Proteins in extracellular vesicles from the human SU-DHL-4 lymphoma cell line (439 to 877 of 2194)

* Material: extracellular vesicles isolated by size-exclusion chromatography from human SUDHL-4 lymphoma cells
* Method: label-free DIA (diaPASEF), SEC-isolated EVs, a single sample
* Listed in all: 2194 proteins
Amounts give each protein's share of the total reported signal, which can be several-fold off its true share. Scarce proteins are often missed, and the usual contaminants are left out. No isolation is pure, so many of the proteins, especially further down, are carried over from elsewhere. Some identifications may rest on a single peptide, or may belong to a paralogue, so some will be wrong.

Rank	Symbol	Accession	Amount (%)
439	FAM98A	Q8NCA5	0.04
440	ARPC1B	O15143	0.04
441	IDE	P14735	0.04
442	ATP6V1A	P38606	0.039
443	USP7	Q93009	0.039
444	RELN	P78509	0.039
445	PRKAR1A	P10644	0.039
446	IGFALS	P35858	0.039
447	PFDN1	O60925	0.039
448	YWHAH	Q04917	0.038
449	KPNB1	Q14974	0.038
450	TXNRD1	Q16881	0.038
451	BLMH	Q13867	0.038
452	PNPO	Q9NVS9	0.038
453	SNRPA1	P09661	0.038
454	LYPLA1	O75608	0.038
455	TOP2A	P11388	0.038
456	CYB5B	O43169	0.038
457	TARDBP	Q13148	0.038
458	HLA-DOB	P13765	0.038
459	SYPL1	Q16563	0.037
460	RPLP1	P05386	0.037
461	PLXNB2	O15031	0.037
462	CALM1/CALM2/CALM3	P0DP23	0.037
463	VTA1	Q9NP79	0.037
464	CLDND1	Q9NY35	0.037
465	H3C1	P68431	0.037
466	PDCD10	Q9BUL8	0.037
467	HMCN1	Q96RW7	0.036
468	COPS4	Q9BT78	0.036
469	DDT	P30046	0.036
470	ERGIC1	Q969X5	0.036
471	PA2G4	Q9UQ80	0.036
472	HS2ST1	Q7LGA3	0.036
473	EIF4A2	Q14240	0.036
474	BCAT1	P54687	0.036
475	AMY1B/AMY1C/AMY1A	P0DTE7	0.036
476	NAA15	Q9BXJ9	0.035
477	GDI1	P31150	0.035
478	GOT1	P17174	0.035
479	RPS18	P62269	0.035
480	AGFG1	P52594	0.035
481	TMC8	Q8IU68	0.035
482	DDX18	Q9NVP1	0.035
483	LRRC57	Q8N9N7	0.035
484	FARSB	Q9NSD9	0.035
485	TPT1	P13693	0.035
486	ENO2	P09104	0.035
487	MYO1E	Q12965	0.035
488	PSMA7	O14818	0.035
489	BLK	P51451	0.035
490	RAP1GDS1	P52306	0.035
491	TAX1BP1	Q86VP1	0.034
492	VPS35	Q96QK1	0.034
493	RPL35A	P18077	0.034
494	SF3A3	Q12874	0.034
495	EIF5A	P63241	0.034
496	DBN1	Q16643	0.034
497	TNC	P24821	0.034
498	ANO6	Q4KMQ2	0.034
499	DDX39B	Q13838	0.034
500	NCSTN	Q92542	0.034
501	CAB39	Q9Y376	0.034
502	PTK7	Q13308	0.034
503	PLEK	P08567	0.034
504	EIF2S2	P20042	0.034
505	PFDN5	Q99471	0.034
506	LARS1	Q9P2J5	0.034
507	IFT25	Q9Y547	0.034
508	PRKACA	P17612	0.034
509	MYL6	P60660	0.033
510	PSMC3	P17980	0.033
511	SLC4A2	P04920	0.033
512	RPL12	P30050	0.033
513	COPS2	P61201	0.033
514	BRIX1	Q8TDN6	0.033
515	VCAN	P13611	0.033
516	BMP1	P13497	0.033
517	FKBP3	Q00688	0.032
518	PPP2R5C	Q13362	0.032
519	HLA-C	P10321	0.032
520	RPS28	P62857	0.032
521	USP5	P45974	0.032
522	RPL34	P49207	0.032
523	ATP6V1H	Q9UI12	0.032
524	FH	P07954	0.032
525	RPL3	P39023	0.032
526	TWF2	Q6IBS0	0.032
527	GNA13	Q14344	0.032
528	DARS1	P14868	0.032
529	HADHB	P55084	0.032
530	FAH	P16930	0.031
531	FLOT2	Q14254	0.031
532	IL36G	Q9NZH8	0.031
533	MILR1	Q7Z6M3	0.031
534	WASF2	Q9Y6W5	0.031
535	RFTN1	Q14699	0.031
536	COL12A1	Q99715	0.031
537	ARHGAP30	Q7Z6I6	0.031
538	SGTA	O43765	0.031
539	BASP1	P80723	0.031
540	DHX9	Q08211	0.031
541	GLUD1/GLUD2	P00367	0.03
542	STK10	O94804	0.03
543	CAMP	P49913	0.03
544	RPS15A	P62244	0.03
545	NGLY1	Q96IV0	0.03
546	COPB1	P53618	0.03
547	SORL1	Q92673	0.03
548	PTGR2	Q8N8N7	0.03
549	TBC1D1	Q86TI0	0.03
550	TRA2A	Q13595	0.03
551	IGSF8	Q969P0	0.03
552	M6PR	P20645	0.03
553	TPRG1L	Q5T0D9	0.03
554	PI4KA	P42356	0.03
555	CD72	P21854	0.029
556	PTPRG	P23470	0.029
557	H2AX	P16104	0.029
558	NAPA	P54920	0.029
559	PPP1CB	P62140	0.029
560	EEF1E1	O43324	0.029
561	BGN	P21810	0.029
562	PSME3	P61289	0.029
563	RPS13	P62277	0.029
564	COPS5	Q92905	0.029
565	SPARC	P09486	0.029
566	RNF123	Q5XPI4	0.029
567	LAMTOR2	Q9Y2Q5	0.029
568	ACAT2	Q9BWD1	0.029
569	CARM1	Q86X55	0.028
570	PAFAH1B3	Q15102	0.028
571	CYBB	P04839	0.028
572	ABCF1	Q8NE71	0.028
573	FAM177A1	Q8N128	0.028
574	SSBP1	Q04837	0.028
575	YWHAQ	P27348	0.028
576	RPS11	P62280	0.028
577	YWHAB	P31946	0.028
578	PAPSS1	O43252	0.028
579	STIP1	P31948	0.028
580	PPIA	P62937	0.028
581	DIP2B	Q9P265	0.028
582	NAA50	Q9GZZ1	0.028
583	RCC1	P18754	0.027
584	CKAP4	Q07065	0.027
585	UBA7	P41226	0.027
586	ITGB1	P05556	0.027
587	HSPA1A/HSPA1B	P0DMV8	0.027
588	AGL	P35573	0.027
589	SLC25A3	Q00325	0.027
590	HSPB1	P04792	0.027
591	PYGL	P06737	0.027
592	ATXN10	Q9UBB4	0.027
593	RPS3A	P61247	0.027
594	PRPSAP2	O60256	0.027
595	USP17L7	P0C7H9	0.027
596	ZBTB8OS	Q8IWT0	0.027
597	FLNB	O75369	0.027
598	ABCC1	P33527	0.027
599	RELA	Q04206	0.027
600	CCT7	Q99832	0.027
601	TYK2	P29597	0.027
602	ATP6V1B2	P21281	0.027
603	STK4	Q13043	0.027
604	HSP90B1	P14625	0.027
605	CPNE3	O75131	0.027
606	GAPVD1	Q14C86	0.027
607	ADRM1	Q16186	0.026
608	CBFB	Q13951	0.026
609	SCARB1	Q8WTV0	0.026
610	HMGCS1	Q01581	0.026
611	PAPOLA	P51003	0.026
612	CREG1	O75629	0.026
613	TRIM28	Q13263	0.026
614	FKBP15	Q5T1M5	0.026
615	ARG1	P05089	0.026
616	SFN	P31947	0.026
617	THOC2	Q8NI27	0.026
618	HSD17B12	Q53GQ0	0.026
619	OGA	O60502	0.026
620	H3-3A	P84243	0.026
621	MCM3	P25205	0.026
622	FAP	Q12884	0.026
623	ATP6V1E1	P36543	0.026
624	UPF1	Q92900	0.026
625	HNRNPD	Q14103	0.026
626	TXNDC17	Q9BRA2	0.026
627	PSMD3	O43242	0.026
628	FKBP4	Q02790	0.026
629	MYO1C	O00159	0.026
630	ANKRD13A	Q8IZ07	0.026
631	RFC1	P35251	0.025
632	HSPA4L	O95757	0.025
633	COL2A1	P02458	0.025
634	UBXN7	O94888	0.025
635	CYB5R3	P00387	0.025
636	LDAH	Q9H6V9	0.025
637	COL6A1	P12109	0.025
638	NOL6	Q9H6R4	0.025
639	UBA6	A0AVT1	0.025
640	EPPK1	P58107	0.025
641	DPYS	Q14117	0.025
642	CORO1C	Q9ULV4	0.025
643	TCEA1	P23193	0.025
644	ARL6IP5	O75915	0.025
645	UBR4	Q5T4S7	0.025
646	KRT19	P08727	0.025
647	PPP5C	P53041	0.025
648	ATP5F1A	P25705	0.025
649	LPL	P06858	0.025
650	ACTL6A	O96019	0.024
651	RRM2B	Q7LG56	0.024
652	NADSYN1	Q6IA69	0.024
653	CD9	P21926	0.024
654	KIF23	Q02241	0.024
655	RPIA	P49247	0.024
656	TIPRL	O75663	0.024
657	PDXP	Q96GD0	0.024
658	SUPT16H	Q9Y5B9	0.024
659	MRTO4	Q9UKD2	0.024
660	GLA	P06280	0.024
661	SLC4A10	Q6U841	0.024
662	HP1BP3	Q5SSJ5	0.024
663	GLG1	Q92896	0.024
664	HLA-G	P17693	0.024
665	EIF4A3	P38919	0.024
666	FARSA	Q9Y285	0.024
667	PAFAH1B1	P43034	0.024
668	DDX21	Q9NR30	0.024
669	RAPGEF6	Q8TEU7	0.024
670	RRM1	P23921	0.024
671	RPS6	P62753	0.024
672	HINT1	P49773	0.024
673	RARS1	P54136	0.024
674	SORD	Q00796	0.024
675	ZDHHC5	Q9C0B5	0.024
676	YBX1	P67809	0.024
677	UNC119B	A6NIH7	0.024
678	MCM4	P33991	0.024
679	HNRNPU	Q00839	0.024
680	RPL15	P61313	0.023
681	STK26	Q9P289	0.023
682	CAPZA1	P52907	0.023
683	SEPTIN2	Q15019	0.023
684	LTBP4	Q8N2S1	0.023
685	RPA3	P35244	0.023
686	IQGAP2	Q13576	0.023
687	IRGQ	Q8WZA9	0.023
688	GSDMA	Q96QA5	0.023
689	ASMTL	O95671	0.023
690	HSPBP1	Q9NZL4	0.023
691	SMPD1	P17405	0.023
692	CANX	P27824	0.023
693	COMT	P21964	0.023
694	AP2A2	O94973	0.023
695	LGALSL	Q3ZCW2	0.023
696	CAPN5	O15484	0.023
697	SRP14	P37108	0.023
698	RPN1	P04843	0.023
699	LSM8	O95777	0.023
700	MZB1	Q8WU39	0.023
701	EIF4E	P06730	0.023
702	ABI3	Q9P2A4	0.023
703	PSMC2	P35998	0.023
704	FLII	Q13045	0.023
705	RPF2	Q9H7B2	0.023
706	DNAJC9	Q8WXX5	0.023
707	NID1	P14543	0.023
708	SEMA4A	Q9H3S1	0.022
709	COPS3	Q9UNS2	0.022
710	FKBP1A	P62942	0.022
711	SEPTIN6	Q14141	0.022
712	HK1	P19367	0.022
713	SNX1	Q13596	0.022
714	EEF1B2	P24534	0.022
715	RAB4B	P61018	0.022
716	FCRLA	Q7L513	0.022
717	MYO1G	B0I1T2	0.022
718	LSR	Q86X29	0.022
719	CD63	P08962	0.022
720	PLCG1	P19174	0.022
721	SWAP70	Q9UH65	0.022
722	KPNA4	O00629	0.022
723	NEU3	Q9UQ49	0.022
724	LPXN	O60711	0.022
725	ARHGAP9	Q9BRR9	0.022
726	ELP1	O95163	0.022
727	TEC	P42680	0.022
728	CNP	P09543	0.022
729	COG2	Q14746	0.021
730	PFKL	P17858	0.021
731	HDGF	P51858	0.021
732	LMNB1	P20700	0.021
733	PWP1	Q13610	0.021
734	GNAI1	P63096	0.021
735	UQCRC1	P31930	0.021
736	MVD	P53602	0.021
737	MAP2K2	P36507	0.021
738	RPL6	Q02878	0.021
739	TRAPPC6A	O75865	0.021
740	NCKAP1L	P55160	0.021
741	PPP1R7	Q15435	0.021
742	EEPD1	Q7L9B9	0.021
743	PRCP	P42785	0.021
744	VAMP2	P63027	0.021
745	LSM2	Q9Y333	0.021
746	ELOC	Q15369	0.021
747	RABGGTB	P53611	0.021
748	FYN	P06241	0.021
749	RPL18	Q07020	0.021
750	RUVBL2	Q9Y230	0.021
751	BANF1	O75531	0.021
752	STAT5A/STAT5B	P42229	0.021
753	RPL11	P62913	0.021
754	ARHGAP1	Q07960	0.021
755	CLTA	P09496	0.021
756	PSMD11	O00231	0.021
757	SLC9A1	P19634	0.021
758	HNRNPAB	Q99729	0.021
759	GNG2	P59768	0.021
760	HAT1	O14929	0.02
761	ATP1A3	P13637	0.02
762	CIB1	Q99828	0.02
763	ZDHHC20	Q5W0Z9	0.02
764	CD19	P15391	0.02
765	PCYOX1L	Q8NBM8	0.02
766	ARHGDIA	P52565	0.02
767	DPP3	Q9NY33	0.02
768	BAG2	O95816	0.02
769	CDK5	Q00535	0.02
770	PSPH	P78330	0.02
771	TUBB6	Q9BUF5	0.02
772	SRGAP2	O75044	0.02
773	DAAM1	Q9Y4D1	0.02
774	ARL1	P40616	0.02
775	TARS1	P26639	0.02
776	PSAP	P07602	0.02
777	PRMT1	Q99873	0.02
778	GPD1L	Q8N335	0.02
779	PRPF4	O43172	0.02
780	MAPRE2	Q15555	0.02
781	COPE	O14579	0.02
782	SYNCRIP	O60506	0.02
783	LSM5	Q9Y4Y9	0.02
784	ANGPTL6	Q8NI99	0.02
785	CD22	P20273	0.02
786	TNPO3	Q9Y5L0	0.02
787	ST8SIA4	Q92187	0.02
788	MAGOHB	Q96A72	0.019
789	ARCN1	P48444	0.019
790	NIT1	Q86X76	0.019
791	RPL37A	P61513	0.019
792	PABPC1	P11940	0.019
793	GCN1	Q92616	0.019
794	HSPA5	P11021	0.019
795	DOCK8	Q8NF50	0.019
796	GANAB	Q14697	0.019
797	MBLAC2	Q68D91	0.019
798	ABCE1	P61221	0.019
799	SF3B1	O75533	0.019
800	PCBP2	Q15366	0.019
801	MAMDC2	Q7Z304	0.019
802	SIT1	Q9Y3P8	0.019
803	GSTZ1	O43708	0.019
804	ACTR1A	P61163	0.019
805	POF1B	Q8WVV4	0.019
806	RPS23	P62266	0.019
807	ERAP1	Q9NZ08	0.019
808	ITGB3	P05106	0.018
809	OGDH	Q02218	0.018
810	HNRNPR	O43390	0.018
811	EIF3H	O15372	0.018
812	NASP	P49321	0.018
813	EFTUD2	Q15029	0.018
814	MYCBP	Q99417	0.018
815	IL6ST	P40189	0.018
816	IMPDH2	P12268	0.018
817	CLSTN1	O94985	0.018
818	VASP	P50552	0.018
819	IPO5	O00410	0.018
820	EIF2B5	Q13144	0.018
821	SYK	P43405	0.018
822	IDH1	O75874	0.018
823	PSMC4	P43686	0.018
824	RABGAP1L	Q5R372	0.018
825	TYMP	P19971	0.018
826	NME1	P15531	0.018
827	PRPF38A	Q8NAV1	0.018
828	TNPO1	Q92973	0.018
829	IARS1	P41252	0.018
830	QSOX2	Q6ZRP7	0.018
831	PFN2	P35080	0.018
832	FAM120A	Q9NZB2	0.018
833	DNAJC7	Q99615	0.018
834	ATP6V0D1	P61421	0.018
835	THG1L	Q9NWX6	0.018
836	CSNK2A2	P19784	0.017
837	MYG1	Q9HB07	0.017
838	SPTAN1	Q13813	0.017
839	EIF4H	Q15056	0.017
840	RPL27	P61353	0.017
841	TXNDC5	Q8NBS9	0.017
842	PEPD	P12955	0.017
843	FBXO7	Q9Y3I1	0.017
844	GSR	P00390	0.017
845	RAB5A	P20339	0.017
846	TSN	Q15631	0.017
847	SMC2	O95347	0.017
848	CUTA	O60888	0.017
849	EPN1	Q9Y6I3	0.017
850	RPS27A	P62979	0.017
851	SLC25A4	P12235	0.017
852	ACYP1	P07311	0.017
853	WDR26	Q9H7D7	0.017
854	AHCY	P23526	0.017
855	BUB3	O43684	0.017
856	DDX1	Q92499	0.017
857	ENOPH1	Q9UHY7	0.017
858	PSMC6	P62333	0.017
859	VDAC1	P21796	0.017
860	TGFB1	P01137	0.017
861	DLAT	P10515	0.017
862	CMPK1	P30085	0.017
863	PSMG1	O95456	0.017
864	HNRNPA3	P51991	0.017
865	PACS1	Q6VY07	0.017
866	GNB4	Q9HAV0	0.017
867	GART	P22102	0.017
868	MBD2	Q9UBB5	0.017
869	YARS1	P54577	0.017
870	LMAN2	Q12907	0.017
871	SQSTM1	Q13501	0.017
872	RBBP4	Q09028	0.016
873	EIF5	P55010	0.016
874	RECQL	P46063	0.016
875	ALDH9A1	P49189	0.016
876	SNRPD2	P62316	0.016
877	CACYBP	Q9HB71	0.016